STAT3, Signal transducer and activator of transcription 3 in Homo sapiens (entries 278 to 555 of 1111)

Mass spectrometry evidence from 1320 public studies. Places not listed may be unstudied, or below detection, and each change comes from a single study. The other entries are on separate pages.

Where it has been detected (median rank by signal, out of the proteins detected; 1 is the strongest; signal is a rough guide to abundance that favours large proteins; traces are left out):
podocytes [#810 of 2700 (2 studies, 700 to 930)]
ABC-1 cells [#910 of 3300 (1 study)]
brain endothelial cells [#1500 of 8500 (1 study)]
epidermis of skin equivalent [#950 of 3700 (1 study)]
NUGC cells [#750 of 2200 (1 study)]
GP2d cells [#1200 of 6200 (1 study)]
CD8+ T cells [#780 of 2400 (4 studies, 690 to 1300)]
SKM-1 cells [#1200 of 6000 (1 study)]
PL-21 cells [#1200 of 5700 (1 study)]
cholangiocytes [#1400 of 7500 (1 study)]
MOLM-13 cells [#1100 of 4800 (4 studies, 740 to 1300)]
BJ-5ta cells [#1300 of 6400 (1 study)]
HFF-1 cells (Homo sapiens with Human betaherpesvirus 5) [#1100 of 5100 (1 study)]
dermal microvascular endothelial cells [#1300 of 6700 (2 studies, 920 to 1700)]
BT12 cells [#780 of 2400 (1 study)]
HFFF2 cells (Homo sapiens with Human betaherpesvirus 5) [#1300 of 6800 (1 study)]
bone marrow stromal stem cells [#980 of 3700 (1 study)]
hepatocyte spheroids [#920 of 3200 (3 studies, 850 to 1500)]
lung [#930 of 3200 (8 studies, middle half 670 to 1100)]
fibroblasts (Homo sapiens with human cytomegalovirus) [#1300 of 6600 (1 study)]
THP-1 cells (Homo sapiens with Mycobacterium marinum) [#900 of 3100 (1 study)]
Huh7 cells (Homo sapiens with MERS coronavirus) [#1400 of 6900 (1 study)]
leukocytes [#490 of 880 (1 study)]
glioblastoma stem cells [#890 of 2900 (2 studies, 400 to 1400)]
appendix [#740 of 2000 (1 study)]
MDA-MB-231 cells [#1100 of 4700 (35 studies, middle half 990 to 1400)]
HPNE cells [#1200 of 4900 (1 study)]
Flp-In 293 cells [#1400 of 7700 (1 study)]
activated CD4+ T cells [#970 of 3400 (1 study)]
ARPE-19 cells [#1300 of 6600 (2 studies, 1300 to 1400)]
NCI-H23 cells [#1200 of 5400 (2 studies, 600 to 1800)]
Calu-3 cells [#1400 of 7400 (2 studies, 1100 to 1700)]
midbrain organoids [#1100 of 4400 (2 studies, 530 to 1700)]
iPSC-derived astrocytes [#1400 of 6800 (4 studies, 810 to 3500)]
thyroid gland [#1100 of 4100 (2 studies, 840 to 1300)]
U1 cells (Homo sapiens with Human immunodeficiency virus 1) [#1300 of 6400 (1 study)]
proximal colon [#660 of 1600 (1 study)]
pancreatic neuroendocrine neoplasm [#1400 of 7000 (1 study)]
iPSC-derived cardiomyocytes [#1300 of 6000 (7 studies, 530 to 4100)]
T47D cells [#1100 of 4300 (8 studies, middle half 700 to 1200)]
tonsil [#1000 of 3600 (2 studies, 950 to 1100)]
N/TERT keratinocytes [#1100 of 4700 (1 study)]
cardiac fibroblasts [#950 of 3200 (2 studies, 680 to 1200)]
glioblastoma tumor [#940 of 3100 (1 study)]
olfactory bulb [#930 of 3000 (2 studies, 610 to 1200)]
breast tumor [#1000 of 3700 (6 studies, 560 to 2300)]
valve interstitial cells [#1500 of 7600 (1 study)]
distal colon [#670 of 1600 (1 study)]
medulloblastoma [#1500 of 7700 (2 studies, 1200 to 1700)]
left atrium [#1200 of 5300 (1 study)]
terminal ileum [#660 of 1500 (1 study)]
T cells [#1100 of 3900 (6 studies, 810 to 2000)]
induced pluripotent stem cells [#1400 of 7000 (18 studies, middle half 1200 to 1800)]
SQ20B cells [#970 of 3200 (1 study)]
blood neutrophils [#1000 of 3500 (10 studies, middle half 590 to 1200)]
primary hepatocytes [#1300 of 5400 (2 studies, 1100 to 1500)]
SIG-M5 cells [#1300 of 5800 (1 study)]
iPSC-derived myoblasts [#1300 of 5700 (1 study)]
A549-ACE2 cells (Homo sapiens with Severe acute respiratory syndrome coronavirus 2) [#1300 of 5700 (3 studies, 860 to 2100)]
Mono-Mac-6 cells [#1300 of 6000 (1 study)]
LS1034 cells [#1500 of 7900 (1 study)]
mobilized peripheral blood CD34+ cells [#1600 of 8300 (1 study)]
SK-N-BE(2) cells [#1400 of 6600 (2 studies, 1300 to 1500)]
dermis [#870 of 2500 (2 studies, 600 to 1100)]
colon submucosa/wall [#950 of 3000 (1 study)]
tumor [#1400 of 6200 (1 study)]
MKN cells [#820 of 2200 (1 study)]
skin mast cells [#940 of 2900 (1 study)]
HL-60 cells [#1300 of 5300 (5 studies, 810 to 3600)]
regulatory T cells [#970 of 3100 (1 study)]
paraganglioma [#1000 of 3500 (1 study)]
liver metastasis [#1500 of 7000 (1 study)]
THP-1 macrophages [#1200 of 4800 (8 studies, middle half 980 to 1400)]
pancreatic stellate cells [#1100 of 4200 (1 study)]
PL45 cells [#880 of 2500 (1 study)]
mature monocyte-derived dendritic cells [#1100 of 3800 (1 study)]
K562 cells [#1400 of 5900 (24 studies, middle half 1100 to 2000)]
SEM cells [#1600 of 8100 (1 study)]
Caco-2 cells [#1300 of 5200 (5 studies, 340 to 2000)]
HFF-1 cells [#1200 of 4700 (4 studies, 960 to 1600)]
glomerulus [#770 of 1900 (3 studies, 620 to 1200)]
THP-1 cells [#1200 of 4400 (20 studies, middle half 1100 to 1600)]
RD cells [#1600 of 7700 (2 studies, 1500 to 1700)]
monocyte-derived mature dendritic cells [#1100 of 3900 (1 study)]
MCF7-TR cells [#1000 of 3100 (1 study)]
JHOC-5 cells [#1500 of 6900 (2 studies, 720 to 2300)]
brainstem [#1100 of 4000 (1 study)]
A549 cells (Homo sapiens with Influenza A virus) [#1500 of 7100 (4 studies, 650 to 2100)]
luminal progenitor cells [#1400 of 5800 (1 study)]
low-grade serous ovarian carcinoma cell lines [#1300 of 5500 (1 study)]
OCI-AML5 cells [#1400 of 5900 (1 study)]
leukemic stem/progenitor cells [#1600 of 7800 (1 study)]
sperm [#1200 of 4000 (7 studies, 190 to 1700)]
honeycomb cyst airway [#1100 of 3500 (1 study)]
Merkel cell carcinoma xenograft tumor (Homo sapiens with Mus musculus) [#1900 of 11000 (1 study)]
SK-N-BE(2) cells (Homo sapiens with Human alphaherpesvirus 3) [#1400 of 5600 (1 study)]
MM6 cells [#1400 of 5900 (1 study)]
pancreatic cancer cells [#1500 of 7000 (2 studies, 1200 to 1900)]
Jurkat cells [#1500 of 6300 (16 studies, middle half 1100 to 1700)]
cultured cancer cells [#1700 of 8300 (1 study)]
EOL-1 cells [#1400 of 5900 (1 study)]
HAP1 cells [#1600 of 7000 (12 studies, middle half 1300 to 2100)]
SUP-T1 cells [#1000 of 3100 (1 study)]
carotid artery [#860 of 2200 (1 study)]
fibroblastic foci [#970 of 2700 (1 study)]
skin [#1100 of 3400 (11 studies, middle half 850 to 1300)]
HFE145 cells [#910 of 2400 (1 study)]
patient-derived glioblastoma cells [#1200 of 4100 (1 study)]
oral squamous cell carcinoma [#1300 of 4600 (1 study)]
CaOV3 cells [#1300 of 5000 (1 study)]
embryonic stem cells [#1600 of 7200 (5 studies, 940 to 2200)]
colon [#1200 of 4400 (7 studies, 580 to 1900)]
iPSC-derived microglia [#1300 of 4800 (4 studies, 1200 to 1400)]
A431 cells [#1500 of 6200 (4 studies, 980 to 3800)]
MNT-1 cells [#1400 of 5800 (2 studies, 1000 to 1900)]
Hs68 cells [#640 of 1200 (1 study)]
MCF10A cells [#1300 of 4500 (10 studies, middle half 950 to 1700)]
coronary artery smooth muscle cells [#1100 of 3600 (2 studies, 1100 to 1200)]
NB4 cells [#1300 of 4900 (2 studies, 1200 to 1500)]
anterior lens capsule [#1400 of 5500 (1 study)]
LNCaP AI cells [#1600 of 6700 (1 study)]
acute myeloid leukemia cells [#1300 of 4300 (1 study)]
MO3.13 cells [#1100 of 3200 (1 study)]
cytotrophoblast progenitor cells [#1000 of 2900 (1 study)]
UM-UC-3 cells [#1200 of 4100 (2 studies, 1000 to 1400)]
right atrium [#1400 of 5200 (2 studies, 1200 to 1600)]
pancreatic tumor stroma [#840 of 1900 (1 study)]
HCC38 cells [#600 of 960 (1 study)]
adipose tissue mast cells [#1000 of 3000 (1 study)]
cortical organoids [#1300 of 4900 (4 studies, 410 to 2600)]
neuroblastoma cells [#1200 of 3800 (1 study)]
Hs 766T cells [#950 of 2400 (2 studies, 870 to 1000)]
CD8+ CAR-T cells [#1500 of 6400 (1 study)]
HPAC cells [#950 of 2400 (3 studies, 860 to 1200)]
HFE cells [#790 of 1700 (1 study)]
skin fibroblasts [#1200 of 4100 (9 studies, middle half 800 to 2300)]
mesenchymal stem cells [#1400 of 4800 (4 studies, 1100 to 1900)]
SNU-475 cells [#630 of 1000 (1 study)]
iPSC-derived neural cells [#1800 of 8300 (1 study)]
SK-MEL-28 cells [#1600 of 7000 (2 studies, 1500 to 1800)]
cartilage chondrocytes [#1100 of 3100 (1 study)]
retina [#1300 of 4100 (2 studies)]
NUGC-4 cells [#960 of 2300 (1 study)]
adrenal gland [#1600 of 6300 (3 studies, 1500 to 2800)]
brown adipocytes [#1100 of 3100 (1 study)]
intestinal epithelial cell monolayers [#1500 of 5500 (1 study)]
NB1 cells [#1800 of 8300 (2 studies, 1800 to 1900)]
umbilical vein endothelial cells [#1500 of 5600 (4 studies, 1200 to 2000)]
fibroblasts [#1500 of 5700 (6 studies, 780 to 2800)]
carotid atherosclerotic plaque [#1300 of 4400 (1 study)]
OCI-AML2 cells [#1600 of 6100 (1 study)]
3D bone model [#1200 of 3300 (1 study)]
WPMY-1 cells [#1100 of 3100 (1 study)]
HepG2 cells [#1600 of 5800 (21 studies, middle half 1100 to 2100)]
epidermis [#960 of 2300 (3 studies, 570 to 1500)]
MelJuSo cells [#1400 of 5000 (2 studies, 1000 to 1800)]
right ventricle myocardium [#1000 of 2600 (1 study)]
visceral adipose tissue [#990 of 2400 (2 studies, 970 to 1000)]
BT-474 cells [#1600 of 5800 (4 studies, 700 to 2300)]
iPS cells [#1200 of 3400 (5 studies, 660 to 2300)]
SNU-387 cells [#1600 of 6300 (2 studies, 1600 to 1700)]
thrombus [#860 of 1800 (2 studies, 740 to 980)]
MKL-1 cells (Homo sapiens with Merkel cell polyomavirus) [#1300 of 3900 (1 study)]
monocyte-derived macrophages [#1300 of 4300 (9 studies, middle half 810 to 1600)]
bone marrow mesenchymal progenitor cells [#1200 of 3500 (1 study)]
jejunal enterocytes [#1600 of 6200 (1 study)]
brain [#1600 of 5700 (2 studies, 1100 to 2000)]
keratinocytes [#1300 of 4100 (6 studies, 450 to 2400)]
Ishikawa cells [#1500 of 5400 (2 studies, 1300 to 1700)]
monocytes [#1100 of 2900 (4 studies, 500 to 1400)]
iPSC-derived cardiomyocyte differentiation culture [#1400 of 4400 (1 study)]
HLE-B3 cells [#1400 of 4600 (1 study)]
hepatocyte-like cells [#1200 of 3300 (1 study)]
TIG-3 cells [#1700 of 6700 (1 study)]
metastatic pancreatic ductal adenocarcinoma tumor [#1700 of 7000 (1 study)]
cardiac microtissue [#1200 of 3300 (1 study)]
cardiac organoids [#1500 of 5200 (2 studies, 1300 to 1700)]
Kasumi-1 cells [#1400 of 4500 (3 studies, 840 to 2400)]
mural thrombus [#870 of 1700 (1 study)]
DKFZ-BT66 cells [#1600 of 5700 (1 study)]
iPSC-derived cardioids [#1400 of 4600 (1 study)]
microglia [#1800 of 7200 (1 study)]
exocrine pancreas parenchyma [#1000 of 2500 (1 study)]
MFM223 and MDA-MB-231 cells [#1800 of 6900 (1 study)]
HPB-ALL cells [#1200 of 3200 (1 study)]
blood [#1200 of 3400 (1 study)]
DLD-1 cells [#1400 of 4200 (8 studies, middle half 1200 to 1600)]
neuroepithelial stem cells [#1200 of 3200 (1 study)]
liver microtissues [#780 of 1300 (1 study)]
mitral valve [#1200 of 3000 (1 study)]
CD8+ T cell clones [#1200 of 2800 (1 study)]
SK-N-BE(2)-C cells [#1500 of 4700 (1 study)]
Purkinje cells [#1300 of 3400 (1 study)]
foreskin fibroblasts [#1200 of 3000 (3 studies, 890 to 1300)]
granulosa cells [#1400 of 4000 (4 studies, 660 to 2000)]
Huh1 cells [#1700 of 5900 (2 studies, 1300 to 2000)]
naive pluripotent stem cells [#1400 of 4300 (1 study)]
hCMEC/D3 cells [#1600 of 5500 (2 studies, 930 to 2300)]
IMR-32 cells [#1200 of 3200 (1 study)]
LGG275 astrocytoma cells [#1600 of 5300 (1 study)]
endothelial colony forming cells [#2000 of 8300 (1 study)]
NIH:OVCAR-3 cells [#1500 of 4900 (1 study)]
monocyte-derived dendritic cells [#1000 of 2100 (1 study)]
LNCaP cells [#1500 of 5000 (8 studies, middle half 1300 to 2300)]
pancreatic duct-like organoids [#1600 of 5200 (2 studies, 1400 to 1800)]
colon organoids [#1300 of 3300 (3 studies, 580 to 2200)]
prefrontal cortex [#2000 of 8500 (1 study)]
glomeruli [#1400 of 3800 (2 studies, 1100 to 1600)]
gingiva [#830 of 1400 (1 study)]
monocyte-derived mature dendritic cells (Homo sapiens with Human alphaherpesvirus 2) [#1400 of 3900 (1 study)]
iPSC-derived endothelial cells [#1800 of 6700 (1 study)]
OVSAHO cells [#1600 of 5000 (1 study)]
nasal mucosa [#1400 of 4000 (1 study)]
LN-18 cells [#1100 of 2300 (1 study)]
Mast97 cells [#2100 of 8700 (1 study)]
coronary artery endothelial cells [#1400 of 3900 (4 studies, 380 to 2600)]
meninges [#1200 of 2800 (2 studies, 640 to 1700)]
SeAx cells [#1300 of 3500 (1 study)]
pancreatic cancer cell lines [#1300 of 3500 (1 study)]
tear fluid [#1300 of 3200 (2 studies, 660 to 1800)]
ML-2 cells [#1700 of 5800 (1 study)]
endometrium [#1400 of 4000 (1 study)]
EA.hy926 cells [#2000 of 7900 (2 studies, 1600 to 2300)]
T-REx-293 cells [#1900 of 7100 (2 studies, 860 to 2900)]
SK-MEL-239 cells [#1500 of 4700 (1 study)]
mature monocyte-derived dendritic cells (Homo sapiens with human herpesvirus 1) [#1400 of 3800 (1 study)]
jejunal mucosa [#1800 of 6400 (1 study)]
AC16 cells [#1800 of 6500 (2 studies, 1700 to 1900)]
SUIT-2 cells [#1100 of 2300 (2 studies)]
monocyte-derived mature dendritic cells (Homo sapiens with Human alphaherpesvirus 1) [#1400 of 3900 (1 study)]
olfactory neuroepithelial cells [#1200 of 2900 (1 study)]
MAST109 cells [#2100 of 8700 (1 study)]
epithelial cells [#1200 of 2900 (1 study)]
esophagus [#1200 of 2800 (6 studies, 670 to 1600)]
RKO cells [#1700 of 5600 (8 studies, middle half 1500 to 1800)]
bone marrow stromal cells [#1200 of 2800 (2 studies, 850 to 1600)]
heart [#1500 of 4200 (3 studies, 1100 to 2200)]
SU-DIPGXIII cells [#1200 of 2600 (1 study)]
air-liquid interface bronchial epithelial cultures (Homo sapiens with Rhinovirus C) [#1000 of 1900 (1 study)]
DKFZ-BT40 cells [#1700 of 5600 (1 study)]
mature monocyte-derived dendritic cells (Homo sapiens with human herpesvirus 2) [#1400 of 3800 (1 study)]
WI-38 cells [#1200 of 2500 (1 study)]
NCI-H292 cells [#1000 of 2000 (1 study)]
LP-1 cells [#2100 of 8100 (1 study)]
NT2-D1 cells [#1600 of 4800 (1 study)]
esophageal epithelium [#1200 of 2500 (1 study)]
cancer cell lines [#2000 of 6900 (2 studies, 460 to 3500)]
OE19 cells [#1300 of 3200 (1 study)]
exocrine pancreas [#1800 of 5800 (2 studies)]
prostate tumor xenograft [#910 of 1500 (1 study)]
ChiPS4 cells [#1500 of 3900 (1 study)]
upper respiratory tract swabs (Homo sapiens with Severe acute respiratory syndrome coronavirus 2) [#820 of 1200 (1 study)]
iPSC-derived macrophages [#1600 of 4500 (4 studies, 1200 to 2400)]
colorectal tumor [#1500 of 4000 (5 studies, 740 to 2100)]
myoblasts [#1200 of 2700 (2 studies, 980 to 1500)]
left ventricle [#1700 of 5000 (5 studies, 750 to 2400)]
dermal fibroblasts [#1800 of 5700 (8 studies, middle half 1500 to 1900)]
sonicate fluid [#1200 of 2700 (1 study)]
H460 cells [#1900 of 6500 (1 study)]
OPM-2 cells [#2100 of 8100 (1 study)]
293T cells (Homo sapiens with Severe acute respiratory syndrome coronavirus 2) [#2100 of 7600 (1 study)]
gastric tumor tissue [#920 of 1500 (1 study)]
adrenal medulla [#1200 of 2400 (1 study)]
BxPC-3 cells [#1200 of 2400 (1 study)]
high-grade glioma [#1400 of 3500 (2 studies)]
RCC4 cells [#1900 of 6300 (1 study)]
PLB-985 cells [#1800 of 5900 (1 study)]
DAOY cells [#1800 of 5900 (2 studies, 1200 to 2400)]
enteroids [#1900 of 6300 (1 study)]
LPS141 cells [#2000 of 6600 (1 study)]
HCT116 cells [#1800 of 5400 (32 studies, middle half 1500 to 2100)]
A375 cells [#1800 of 5900 (14 studies, middle half 1500 to 2100)]
AML cells [#1800 of 5800 (4 studies, 920 to 3600)]
K029A cells [#2000 of 6600 (1 study)]
skeletal muscle [#1600 of 4200 (5 studies, 940 to 1800)]
prostate cancer cells [#2200 of 8400 (2 studies, 2200 to 2300)]
gastric cancer cell lines [#2100 of 7500 (1 study)]
urine [#1200 of 2300 (1 study)]